**Testis development-related protein (TDRP) in Homo sapiens [Q86YL5]**

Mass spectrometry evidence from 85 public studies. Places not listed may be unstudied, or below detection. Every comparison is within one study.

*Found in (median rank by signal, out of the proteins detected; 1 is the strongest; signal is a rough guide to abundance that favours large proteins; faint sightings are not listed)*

• chorionic villus — no. 210 of 680 (1 study)
• iPSC-derived retinal pigment epithelium — no. 1100 of 7600 (1 study)
• platelets — no. 840 of 3300 (4 studies, 720 to 1800)
• blood platelets — no. 980 of 3200 (3 studies, 800 to 1000)
• trophectoderm-like cells — no. 1900 of 8600 (1 study)
• BeWo b30 cells — no. 1800 of 4000 (1 study)
• ChiPS4 cells — no. 1900 of 3900 (1 study)
• blastocyst — no. 2300 of 5800 (1 study)
• iPSC-derived cardiomyocyte differentiation culture — no. 2200 of 4400 (1 study)
• LNCaP cells — no. 3200 of 8800 (1 study)
• Flp-In T-REx 293 cells — no. 3200 of 8300 (1 study)
• induced pluripotent stem cells — no. 3200 of 7800 (11 studies, middle half 2600 to 3700)
• peripheral blood mononuclear cells — no. 2900 of 6500 (2 studies, 2700 to 3100)
• trophoblast stem cells — no. 2700 of 5200 (2 studies, 2700 to 2800)
• NT2 cells — no. 3200 of 6100 (2 studies, 1400 to 5100)
• 2-cell embryo — no. 3300 of 6100 (1 study)
• germinal vesicle oocytes — no. 3300 of 6000 (1 study)
• pluripotent stem cells — no. 3300 of 5600 (1 study)
• T-REx-293 cells — no. 4500 of 8900 (1 study)
• embryonic stem cells — no. 4400 of 8100 (4 studies, 3300 to 6300)
• Huh7 cells — no. 4700 of 9000 (2 studies, 4300 to 5200)
• Flp-In 293 cells — no. 4400 of 7700 (1 study)
• HEK293 cells — no. 4800 of 8700 (5 studies, 4300 to 6200)
• iPSC-derived cardiomyocytes — no. 4900 of 8800 (2 studies, 4500 to 5200)
• cultured breast cell line — no. 4400 of 6900 (1 study)
• urothelial cells (Homo sapiens with BK polyomavirus) — no. 4600 of 7500 (1 study)
• MCF10A cells — no. 4500 of 7400 (3 studies, 2300 to 5900)
• urothelial cells — no. 4600 of 7500 (1 study)
• HEK293 Flp-In cells — no. 4900 of 8400 (1 study)
• hESC-derived organoids — no. 4500 of 7200 (1 study)
• cancer cell lines — no. 4700 of 7300 (1 study)
• embryoid bodies — no. 5400 of 9500 (1 study)
• pancreatic neuroendocrine neoplasm — no. 4600 of 7000 (1 study)
• HepG2 cells — no. 5100 of 8400 (2 studies, 4400 to 5800)
• A549 cells — no. 4800 of 7400 (4 studies, 4100 to 6100)
• HEK293T cells — no. 4800 of 7400 (1 study)
• VCaP cells — no. 4700 of 7100 (1 study)
• endothelial colony forming cells — no. 5200 of 8300 (1 study)
• foreskin fibroblasts — no. 5700 of 9000 (1 study)
• SH-SY5Y cells — no. 6100 of 9400 (1 study)
• PC-3 cells — no. 6000 of 9000 (1 study)
• 1321N1 cells — no. 6700 of 11000 (1 study)

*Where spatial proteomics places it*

• nucleus — NCI-H1568 cells
• mitochondrial inner membrane, mitochondrial intermembrane space (UniProt gives nucleus and cytoplasm) — HEK293 cells

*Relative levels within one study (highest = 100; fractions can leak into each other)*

• pleura cancer cell lines 100, kidney cancer cell lines 71, upper aerodigestive tract cancer cell lines 43, bone cancer cell lines 40
• BT-549 cells 100, SK-BR-3 cells 80, HCC1937 cells 51, HCC1569 cells 43, down to MCF7 cells 16
• HCC1419 cells 100, BT-20 cells 50, T47D cells 45, HCC38 cells 41, down to MCF7 cells 13
• SUM185PE cells 100, BT-549 cells 57, MDA-MB-231 cells 39, MDA-MB-468 cells 36, down to MDA-MB-453 cells 21
• induced pluripotent stem cells 100, embryoid bodies 32, foreskin fibroblasts 27
• embryoid bodies 100, embryonic stem cells 62, foreskin fibroblasts 33
• Hep3B cells 100, HuH-6 cells 93, Huh7 cells 70, HepG2 cells 66, down to SNU-182 cells 16
• Hep3B cells 100, Huh-6 cells 93, Huh7 cells 70, HepG2 cells 66, down to PH5CH-LTm cells 13

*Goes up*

• embryoid bodies differentiated from human HS980 embryonic stem cells vs human HS980 embryonic stem cells; embryoid body differentiation vs undifferentiated stem cells: 1.6-fold (n=3)
• human Hep3B hepatoma cells with endogenous PNPLA3 (HiBiT-tagged); PNPLA3-I148M vs wild-type PNPLA3, both treated with oleic acid for 16 h: 1.4-fold (n=8)
• immature hepatocytes (day 16 of differentiation) derived from human embryonic stem cells; HNF4A DNA-binding domain deletion vs wild type, at day 16: 1.8-fold (n=4)
• proliferative early-passage human IMR90 lung fibroblasts; DMAG-17 (3 days) vs untreated: 1.6-fold (n=3)
• human induced pluripotent stem cells 201B7 vs human dermal fibroblasts HDF1388 in culture; iPSC 201B7 vs parental dermal fibroblasts: quantified only in iPSC (n=3)
• human LNCaP prostate cancer cells vs human RWPE-1 benign prostate epithelial cells; LNCaP prostate cancer cells vs benign RWPE-1 cells, both in MEM: 2-fold (n=3)
• pancreatic cells differentiated in vitro from human embryonic stem cell line HUES8; day 59 duct-like organoids vs day 13 pancreatic progenitors: 1.3-fold (n=3)

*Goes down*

• 10-week cortical organoids differentiated from human induced pluripotent stem cells vs human induced pluripotent stem cells (UCLiOO017-A-1 line); cortical organoids (IDMA medium) vs undifferentiated iPSCs: quantified only in iPSC (n=3)
• embryoid bodies differentiated from human hi12 iPSCs vs human hi12 induced pluripotent stem cells; embryoid bodies vs iPSCs: 2.6-fold (n=3)
• embryoid bodies differentiated from human H9 embryonic stem cells vs human H9 embryonic stem cells; embryoid body differentiation vs undifferentiated stem cells: 1.5-fold (n=3)
• human HEK293 wild-type cells; hypoxia (1% O2, 1 week) vs normoxia (21% O2): quantified only in Normoxia (n=3)
• human Huh7 hepatoma cells; MERS-CoV infection (24 h) vs mock: 1.3-fold (n=3)
• H9 human embryonic stem cells differentiating into induced neurons by NGN2 induction; day 2 vs day 0 of neuronal differentiation: 1.8-fold (n=2)
• H9 human embryonic stem cells differentiating into induced neurons by NGN2 induction; day 4 vs day 0 of neuronal differentiation: 7.2-fold (n=2)
• H9 human embryonic stem cells differentiating into induced neurons by NGN2 induction; day 6 vs day 0 of neuronal differentiation: 16-fold (n=2)
• H9 human embryonic stem cells differentiating into induced neurons by NGN2 induction; day 8 vs day 0 of neuronal differentiation: 22-fold (n=2); this study has 2 more such comparisons
• human iPSC-derived cells carrying doxycycline-inducible NGN2, cultured feeder-free; day 7 of neuronal induction vs undifferentiated iPSCs: quantified only in iPSC (n=3)
• human KOLF2.1J iPSCs differentiated into neurons in culture; day 3 of neuronal differentiation vs undifferentiated iPSCs: 11-fold (n=5)
• human KOLF2.1J iPSCs differentiated into neurons in culture; day 10 of neuronal differentiation vs undifferentiated iPSCs: quantified only in day 0 (n=5)
• human KOLF2.1J iPSCs differentiated into neurons in culture; day 14 of neuronal differentiation vs undifferentiated iPSCs: quantified only in day 0 (n=5)
• human KOLF2.1J iPSCs differentiated into neurons in culture; day 21 of neuronal differentiation vs undifferentiated iPSCs: 5.8-fold (n=5)
• human NGN3-inducible iPSC-derived neurons (NGN3m line) differentiated in culture; day 5 vs day 0 of doxycycline-induced NGN3 differentiation: quantified only in Day 0 (n=3)
• human Ff-I01 iPSCs differentiated into hepatocyte-like cells in 2D culture; day 4 of differentiation vs day 0 iPSCs: 2.4-fold (n=2)
• human Ff-I01 iPSCs differentiated into hepatocyte-like cells in 2D culture; day 7 of differentiation vs day 0 iPSCs: 3.9-fold (n=3)
• human Ff-I01 iPSCs differentiated into hepatocyte-like cells in 2D culture; day 9 of differentiation vs day 0 iPSCs: 3.4-fold (n=3)
• human Ff-I01 iPSCs differentiated into hepatocyte-like cells in 2D culture; day 11 of differentiation vs day 0 iPSCs: 4.7-fold (n=3); this study has 3 more such comparisons
• human LNCaP cells; compound T (48 h) vs DMSO: 1.7-fold (n=3)
• early-stage non-small cell lung cancer tumours; squamous cell carcinoma vs adenocarcinoma: 1.3-fold (n=32)
• early-stage non-small cell lung cancer tumours; large cell neuroendocrine carcinoma vs adenocarcinoma: 1.5-fold (n=10)
• human PC3 cells; compound T (48 h) vs DMSO: 1.8-fold (n=3)
• human induced pluripotent stem cell-derived retinal pigment epithelium monolayers; 48 h after enzymatic dissociation vs undissociated monolayer: 1.5-fold (n=3)
• human SK-MEL-2 melanoma cells; CDS2 knockout vs control sgRNA: 1.5-fold (n=4)

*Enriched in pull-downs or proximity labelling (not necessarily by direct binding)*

• streptavidin pull-downs of biotinylated proteins from CD9-knockout human A549 lung epithelial cells; CD9-TurboID vs cytosolic TurboID, 30 min biotin: 2.2-fold (n=3)
• streptavidin pull-downs of biotinylated proteins from CD9-knockout human A549 lung epithelial cells; CD9-TurboID vs cytosolic TurboID, 60 min biotin: 3.8-fold (n=3)
• streptavidin pull-downs of biotinylated proteins from CD9-knockout human A549 lung epithelial cells; CD9-TurboID vs cytosolic TurboID, 240 min biotin: 4.7-fold (n=3)
• proximity-labelled proteins in human Flp-In T-REx 293 UPF3B knockout cells; TurboID-UPF3B wild type vs TurboID control: quantified only in UPF3B wild type (n=3)
• streptavidin pull-downs of biotinylated proteins from human HEK293 DPP9 knockout Flp-In T-REx cells; HA-miniTurboID-DPP9 pull-down vs DPP9 knockout cells without bait: quantified only in mTB-DPP9 bait (n=3)

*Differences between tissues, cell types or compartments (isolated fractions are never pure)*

• Homo sapiens; fibroblasts vs iPSCs: 3.3-fold lower (n=3)
• Homo sapiens; foreskin fibroblasts vs H9 embryonic stem cells: 1.7-fold lower (n=3)
• Homo sapiens; foreskin fibroblasts vs HS980 embryonic stem cells: 1.9-fold lower (n=3)
• Homo sapiens; HepG2 cells vs PH5CH hepatocytes: 1.9-fold higher (n=3)
• Homo sapiens; hiPS cells vs HEK293 cells, both carrying inducible KRAB-dCas9: 25-fold higher (n=3)

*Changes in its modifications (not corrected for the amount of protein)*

• S41 phosphorylation (Q86YL5): washed blood platelets from healthy adult volunteers; CRP-XL (10 µg/ml, 5 min) vs resting: 1.9-fold higher (n=5)
• S41 phosphorylation (Q86YL5): human ML-1 cells; 10% serum (10 min) vs untreated: 3.7-fold lower (n=4)